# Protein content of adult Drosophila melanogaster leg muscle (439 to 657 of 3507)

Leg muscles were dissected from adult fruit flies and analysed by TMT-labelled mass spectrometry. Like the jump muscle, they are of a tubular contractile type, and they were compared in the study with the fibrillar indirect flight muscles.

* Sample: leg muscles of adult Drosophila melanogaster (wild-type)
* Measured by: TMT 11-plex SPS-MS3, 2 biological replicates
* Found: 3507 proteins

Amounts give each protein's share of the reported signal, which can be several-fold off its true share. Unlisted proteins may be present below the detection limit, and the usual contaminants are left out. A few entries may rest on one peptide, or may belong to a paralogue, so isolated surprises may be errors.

| symbol | accession | protein name | amount (%) |
| --- | --- | --- | --- |
| CG2330-RA | B3DNM6 | RH09294p | 0.042 |
| CRAT | Q0KIA8 | Carnitine O-Acetyl-Transferase, isoform B | 0.042 |
| Obp44a | Q7K084 | Odorant-binding protein 44a, isoform A | 0.042 |
| CG6108 | Q8IP76 | Uncharacterized protein, isoform D | 0.042 |
| CG3192-RB | C7LAB3 | RE31024p | 0.042 |
| ATPsyndelta | Q9W2X6 | ATP synthase, delta subunit, isoform A | 0.041 |
| Cnx99A | Q8T410 | AT22968p | 0.041 |
| vari | Q2PDR9 | Varicose, isoform C | 0.041 |
| Dmel\CG1371 | A1Z843 | Nodal modulator 3 | 0.041 |
| Sph35 | Q9VL01 | Phenoloxidase-activating factor 2 | 0.041 |
| GstE6 | A1ZB71 | Glutathione S transferase E6 | 0.041 |
| Vps4 | Q9Y162 | vesicle-fusing ATPase | 0.041 |
| Obp99c | A9QJL5 | Odorant-binding protein 99c | 0.041 |
| Obp99a | D1FYI8 | Odorant-binding protein 99a | 0.041 |
| GlyRS | Q9VUK8 | Glycine--tRNA ligase | 0.041 |
| Rpt5 | Q9V3V6 | 26S proteasome regulatory complex subunit p50 | 0.041 |
| Dmel\CG12065 | Q9W3D6 | Uncharacterized protein, isoform A | 0.041 |
| Clect27 | Q8SZK9 | C-type lectin 27kD, isoform A | 0.04 |
| Vap33 | Q7KVX5 | VAMP-associated protein 33kDa, isoform A | 0.04 |
| bero | Q9VII1 | UPAR/Ly6 domain-containing protein bero | 0.04 |
| Sip1 | Q7K5M6 | GH04176p | 0.04 |
| CG2827-RA | B3DMP7 | Transaldolase | 0.04 |
| nompA | A1Z8J3 | No mechanoreceptor potential A, isoform C | 0.04 |
| Dmel\CG6409 | Q9VTC3 | GH07049p | 0.039 |
| Dmel\CG11267 | Q9VU35 | 10 kDa heat shock protein, mitochondrial | 0.039 |
| RpL6 | Q9V9W2 | Ribosomal protein L6, isoform A | 0.039 |
| Drp1 | Q9VQE0 | Dynamin related protein 1, isoform A | 0.039 |
| Mfe2 | X2JFD6 | Peroxisomal multifunctional enzyme type 2, isoform B | 0.039 |
| nrm | Q9VNP2 | Neuromusculin, isoform A | 0.039 |
| CG6255 | A0AMM0 | Succinate--CoA ligase | 0.039 |
| GC1 | Q9VGF7 | Glutamate carrier 1, isoform A | 0.039 |
| parvin | Q9VWD0 | GH23568p | 0.039 |
| CG12815 | A0A0B4KFK4 | Uncharacterized protein, isoform E | 0.039 |
| AGBE | A1Z992 | 1,4-Alpha-Glucan branching enzyme | 0.039 |
| Droj2 | Q9VFV9 | DnaJ-like-2, isoform A | 0.039 |
| Klc | M9PF24 | Kinesin light chain, isoform B | 0.039 |
| ND-13A | Q9VMU0 | NADH dehydrogenase [ubiquinone] iron-sulfur protein 6, mitochondrial | 0.039 |
| Aats-glupro-RB | H8F4R5 | FI18146p1 | 0.039 |
| CG15515 | Q9VAE5 | RE21592p | 0.038 |
| GstO2 | Q9VSL4 | Glutathione S transferase O2, isoform B | 0.038 |
| Dmel\CG6028 | Q95SI7 | GH23390p | 0.038 |
| CG13335 | Q8IH23 | GEO02102p1 | 0.038 |
| Dmel\CG11151 | Q9VY92 | GEO07753p1 | 0.038 |
| CCT5 | Q7KKI0 | T-complex protein 1 subunit epsilon | 0.038 |
| HIP-R | E2QD63 | Hsc/Hsp70-interacting protein related, isoform B | 0.038 |
| awd | A8E6J4 | Nucleoside diphosphate kinase | 0.038 |
| CG17896-RB | I0B1N8 | FI19805p1 | 0.038 |
| eIF2alpha | X2JFR6 | Eukaryotic translation initiation factor 2 subunit alpha, isoform B | 0.038 |
| ScsbetaG | Q9V470 | Succinate--CoA ligase | 0.038 |
| anon-EST:fe2A9 | Q59DP4 | Uncharacterized protein, isoform A | 0.038 |
| Swim | Q7JWQ7 | RE01730p | 0.038 |
| Unc-115a | A0A0B4LGY1 | Uncoordinated 115a, isoform G | 0.038 |
| Dmel\CG10576 | Q9VRP2 | Uncharacterized protein, isoform A | 0.037 |
| Spn43Ab | A1Z6V5 | FI01422p | 0.037 |
| AP-1-2beta | Q24253 | AP complex subunit beta | 0.037 |
| rgn | Q9Y102 | BcDNA.GH11973 | 0.037 |
| Dmel\CG17816 | A8JQV2 | Nuclear protein MDM1 | 0.037 |
| RpS8 | A0A0B4K6N1 | 40S ribosomal protein S8 | 0.037 |
| Rpn3 | M9PG62 | Regulatory particle non-ATPase 3, isoform B | 0.036 |
| CG17273-RA | F0JAP3 | Adenylosuccinate synthetase | 0.036 |
| alphaCOP | O77285 | Coatomer subunit alpha | 0.036 |
| Acat1 | Q9W3N9 | Acetyl-CoA acetyltransferase 1, isoform A | 0.036 |
| Got1 | Q8IHB4 | AT16867p | 0.036 |
| RpLP0 | M9PG76 | 60S acidic ribosomal protein P0 | 0.036 |
| Map205 | Q8IMF5 | Microtubule-associated protein 205, isoform B | 0.036 |
| Faa | Q9VZI8 | Fumarylacetoacetase | 0.036 |
| Cpr62Bc | Q9W077 | Cuticular protein 62Bc, isoform A | 0.036 |
| snu | A0A0B4JD13 | Snustorr, isoform D | 0.036 |
| Rab1 | O18332 | FI01544p | 0.036 |
| RpL26 | Q9VVU2 | GEO07453p1 | 0.036 |
| Sms | Q9VTW1 | RE15265p | 0.036 |
| OstDelta | Q7K110 | Dolichyl-diphosphooligosaccharide--protein glycosyltransferase subunit 2 | 0.036 |
| tzn | Q9VPB3 | hydroxyacylglutathione hydrolase | 0.036 |
| His2Av | A0A0B4KH25 | Histone H2A | 0.036 |
| Calx | Q9VDG5 | Sodium/calcium exchanger Calx | 0.036 |
| dokb | Q9VU75 | RH45712p | 0.036 |
| Hsp70Ba-RA | C7LA76 | LP11008p | 0.036 |
| MRP | Q9VK56 | Multidrug-Resistance like protein 1, isoform A | 0.036 |
| nrv3 | Q7JS69 | FI04632p | 0.036 |
| AnnX-RA | D5AEP6 | RT07313p | 0.035 |
| Rpt4 | Q9W414 | Regulatory particle triple-A ATPase 4 | 0.035 |
| ND-B17.2 | Q9VQD7 | NADH dehydrogenase [ubiquinone] 1 alpha subcomplex subunit 12 | 0.035 |
| Chd64 | Q9VZI1 | Transgelin | 0.035 |
| Rpt3 | Q9V405 | 26S proteasome regulatory complex subunit p48A | 0.035 |
| Dmel\CG8927 | Q9VEY0 | Uncharacterized protein, isoform C | 0.035 |
| Dip-B | Q9VFQ9 | Dipeptidase B, isoform A | 0.035 |
| RpS16 | A0A0B4LG52 | Small ribosomal subunit protein uS9 | 0.035 |
| RpS6-RB | D2NUH9 | TA01224p | 0.035 |
| Fit2 | Q9VVD2 | Fermitin 2 | 0.035 |
| RpLP2-RB | B7FNN6 | LP06614p | 0.035 |
| Tctp-RA | S5PU30 | IP21842p1 | 0.035 |
| Dmel\CG31205 | Q8IN51 | FI17609p1 | 0.034 |
| LUBEL | Q8IPJ3 | E3 ubiquitin-protein ligase lubel | 0.034 |
| Dhpr | Q9VSU6 | Dihydropteridine reductase | 0.034 |
| CG12163-RB | H5V8F3 | FI18603p1 | 0.034 |
| jp | Q966S5 | Junctophilin | 0.034 |
| AMPdeam | Q9VY76 | AMP deaminase | 0.034 |
| Ran | A4V4A5 | GTP-binding nuclear protein | 0.034 |
| CG6043 | Q9VK08 | Uncharacterized protein, isoform P | 0.034 |
| eIF3m | A0A0B4LFB3 | Eukaryotic translation initiation factor 3 subunit M | 0.034 |
| CG1354-RA | E6PBV6 | Obg-like ATPase 1 | 0.034 |
| CalpA | A8DYJ3 | Calpain-A, isoform C | 0.034 |
| fabp | Q8IGA2 | SD12036p | 0.034 |
| RpL27A | M9MRC9 | Large ribosomal subunit protein uL15 | 0.034 |
| CG10135 | Q9VG26 | MIP06012p | 0.034 |
| Dmel\CG31313 | Q8SZN1 | GEO08217p1 | 0.034 |
| Q8SXW2 | Q8SXW2 | NADH dehydrogenase [ubiquinone] 1 alpha subcomplex subunit 1 | 0.034 |
| ThrRS | Q8IP94 | Threonyl-tRNA synthetase, isoform B | 0.034 |
| RhoGDI | Q9VW59 | Rho GDP-dissociation inhibitor 3 | 0.034 |
| ND-B14.5A | O97418 | EG:152A3.7 protein | 0.033 |
| Pkcdelta | Q9VYN1 | Non-specific serine/threonine protein kinase | 0.033 |
| Tps1 | Q9Y119 | BcDNA.GH08860 | 0.033 |
| Mppa | Q7K3W2 | Mitochondrial-processing peptidase subunit alpha | 0.033 |
| ND-AGGG | Q7PL91 | GEO11417p1 | 0.033 |
| Arc42 | Q9VDT1 | Short-chain specific acyl-CoA dehydrogenase, mitochondrial | 0.033 |
| CNBP | Q8T8R1 | CCHC-type zinc finger nucleic acid binding protein | 0.033 |
| Dmel\CG8475 | M9PCI5 | Phosphorylase b kinase regulatory subunit | 0.033 |
| RpS7 | Q8IMI7 | 40S ribosomal protein S7 | 0.033 |
| BEST:GH11240 | Q9VC18 | Bifunctional purine biosynthesis protein ATIC | 0.033 |
| pepCG10602 | A4V0U4 | Leukotriene A(4) hydrolase | 0.033 |
| CPT2 | Q9VZW7 | Carnitine palmitoyltransferase 2 | 0.032 |
| Cpr49Ae | Q95RB2 | Cuticular protein 49Ae | 0.032 |
| RpS9 | C6SUW3 | Small ribosomal subunit protein uS4 | 0.032 |
| eIF2gamma | A0A0B4KGP8 | Eukaryotic translation initiation factor 2 subunit gamma, isoform D | 0.032 |
| BaraA2 | C0HM00 | Baramicin A2 | 0.032 |
| GstD8 | Q9VG92 | Glutathione S transferase D8 | 0.032 |
| CtsK2 | Q7K5N8 | GH01592p | 0.032 |
| sta-RD | C6SV50 | 40S ribosomal protein SA | 0.032 |
| cho | A0A2Z1YXZ9 | V-type proton ATPase subunit | 0.032 |
| CG44085 | Q8MQP0 | RE28238p | 0.032 |
| Dmel\CG8586 | A1Z7H7 | Phenoloxidase-activating factor 2 | 0.032 |
| Vajk3 | Q9V3Z9 | HL02234p | 0.032 |
| RpL17 | X2JIQ5 | Ribosomal protein L17, isoform E | 0.032 |
| ND-SGDH | Q9VTU2 | NADH dehydrogenase (Ubiquinone) SGDH subunit, isoform A | 0.032 |
| B5RIN5 | B5RIN5 | Acyl-coenzyme A oxidase | 0.032 |
| grsm | Q9V3D8 | GH27579p | 0.032 |
| Nlp | A0A0B4KI24 | Nucleoplasmin, isoform B | 0.032 |
| D1 | A4V2K7 | D1 chromosomal protein, isoform C | 0.032 |
| Grx1 | Q9VVT6 | Glutaredoxin-2, mitochondrial | 0.032 |
| FBgn 33734 | Q7K4T8 | LD23856p | 0.032 |
| CG9216 | M9PHV4 | Uncharacterized protein, isoform F | 0.032 |
| Rab11 | O18335 | Rab11 | 0.032 |
| ERp44 | Q95TL8 | Endoplasmic reticulum protein 44, isoform A | 0.031 |
| mfas-RG | E8NH85 | AT16455p | 0.031 |
| Dmel\CG8613 | Q5BIA9 | RE10908p | 0.031 |
| eIF3b | E2QCG7 | Eukaryotic translation initiation factor 3 subunit B | 0.031 |
| vib | Q8T3L2 | SD01527p | 0.031 |
| shrb | Q8T0Q4 | Charged multivesicular body protein 4 | 0.031 |
| Dmel\CG9399 | Q9VHB1 | Mitochondrial pyruvate carrier | 0.031 |
| Nepl15 | Q9VCU1 | FI07649p | 0.031 |
| CG3683-RA | B3DML8 | FI02880p | 0.031 |
| Prosbeta2 | O17312 | Proteasome subunit beta | 0.031 |
| Mbs | Q8MT32 | Protein phosphatase 1 regulatory subunit 12B | 0.031 |
| Arlr | Q9VZ49 | Endoribonuclease Arlr | 0.031 |
| GstE9 | Q7K8X7 | Glutathione S transferase E9 | 0.031 |
| babos | Q9W258 | Babos, isoform A | 0.031 |
| Prx2540-2 | Q7JX87 | Peroxiredoxin 2540-2 | 0.031 |
| Rpn6 | A0A0B4K7Z5 | Regulatory particle non-ATPase 6, isoform C | 0.03 |
| Gbeta13F | A4V4I0 | G protein beta-subunit 13F, isoform C | 0.03 |
| GstE3 | A1ZB68 | FI01423p | 0.03 |
| Fas3 | A2RVH3 | IP17819p | 0.03 |
| CG17756 | Q86B93 | Uncharacterized protein, isoform D | 0.03 |
| CYTB | B6E0S9 | Cytochrome b | 0.03 |
| His4r | A0A0B4KFZ9 | Histone H4 | 0.03 |
| Fkbp13 | Q6NL72 | Peptidylprolyl isomerase | 0.03 |
| pzg | Q9VP57 | LD15904p | 0.03 |
| zda | Q7K3D4 | Peptidylprolyl isomerase | 0.03 |
| ens | M9PE93 | Ensconsin, isoform K | 0.029 |
| pdgy | Q9VXZ8 | Luciferin 4-monooxygenase | 0.029 |
| eIF4H1 | X2JC79 | Eukaryotic translation initiation factor 4H1, isoform D | 0.029 |
| sdr2 | A0A0B4LGL5 | Uncharacterized protein, isoform B | 0.029 |
| Dlic | Q9VZ20 | Dynein light intermediate chain, isoform A | 0.029 |
| sgg | A4V3W1 | Shaggy, isoform J | 0.029 |
| Dmel\CG6180 | Q9VK60 | GH25425p | 0.029 |
| ND-B22 | Q9VJZ4 | NADH dehydrogenase [ubiquinone] 1 beta subcomplex subunit 9 | 0.029 |
| Usp5 | Q9VZU7 | Ubiquitin carboxyl-terminal hydrolase | 0.029 |
| GstT1 | Q7K0B6 | Glutathione S transferase T1 | 0.029 |
| smt3 | O97102 | Small ubiquitin-related modifier | 0.029 |
| Idgf2 | D4G7B1 | Imaginal disc growth factor 2, isoform B | 0.029 |
| CG9338 | Q9VIH9 | UPAR/Ly6 domain-containing protein CG9338 | 0.029 |
| Dmel\CG4239 | Q9VXG9 | GH25683p | 0.029 |
| yps | Q95RE4 | LD37574p | 0.029 |
| Rac1 | M9PBH7 | Rac1, isoform B | 0.028 |
| Irp-1A | Q9VCV4 | Iron regulatory protein 1A | 0.028 |
| Acer | M9PCE8 | Angiotensin-converting enzyme | 0.028 |
| Dmel\CG11980 | Q8INP9 | RE51612p | 0.028 |
| rin | Q9VFT4 | AT27578p | 0.028 |
| CAH7 | Q9VH26 | Carbonic anhydrase | 0.028 |
| TFAM | Q86BR8 | Mitochondrial transcription factor A, isoform B | 0.028 |
| Galphas | A0A0B4LGI1 | G protein alpha s subunit, isoform E | 0.028 |
| Mgstl-RA | E4NKK2 | RH74014p | 0.028 |
| 13506 | Q9W259 | FI23916p1 | 0.028 |
| A0A1B2AKN2 | A0A1B2AKN2 | GEO02470p1 | 0.028 |
| Gs1 | E1JHQ1 | Glutamine synthetase | 0.028 |
| CG8209 | Q8SYN6 | RE50471p | 0.028 |
| Non2 | Q9VZY0 | LD45195p | 0.028 |
| GstO3 | Q9VSL2 | Glutathione S transferase O3 | 0.028 |
| Cpr57A | Q7K5J8 | Cuticular protein 57A, isoform A | 0.028 |
| CG4692-RB | B5RJ63 | FI07616p | 0.028 |
| Tmem214 | Q9VKM8 | RH51633p | 0.028 |
| Cyp9f3 | A0A2U8U1P3 | Cytochrome P450 9f3 | 0.028 |
| Dmel\CG11771 | Q9VC06 | LD37516p | 0.028 |
| CG30122-RB | C7LAA5 | GM15464p | 0.028 |
| uzip | A0A0B4LGL6 | Unzipped, isoform B | 0.028 |
| CG5261 | B1PGZ9 | CG5261 | 0.028 |
| BcDNA:RE33866 | Q0E8X8 | ATP synthase F1 subunit epsilon | 0.028 |
| Cpr56F | Q7JZJ3 | Cuticular protein 56F | 0.028 |
| Dak1 | Q9VBI2 | UMP-CMP kinase | 0.027 |
| Dmel\CG14964 | Q9VZT8 | Myomesin and myosin binding protein | 0.027 |
| Dmel\CG2915 | Q0E9F9 | Zinc carboxypeptidase A 1 | 0.027 |
| Akap200 | Q9U7E6 | Delta-A kinase anchor protein 200 | 0.027 |
| Mtap | A0A0B4KG54 | S-methyl-5'-thioadenosine phosphorylase | 0.027 |
| Fkbp59 | X2J5E8 | Peptidylprolyl isomerase | 0.027 |
| Rm62 | E1JJ68 | Rm62, isoform H | 0.027 |
| COX2 | J9TIE4 | Cytochrome c oxidase subunit 2 | 0.027 |
| Flo2 | F2FB46 | Flotillin 2, isoform K | 0.027 |
| CG32032 | Q8IGE3 | RH42907p | 0.027 |
| Naprt | M9PEF6 | Uncharacterized protein, isoform H | 0.027 |
| EG:152A3.3 | O46052 | EG:152A3.3 protein | 0.027 |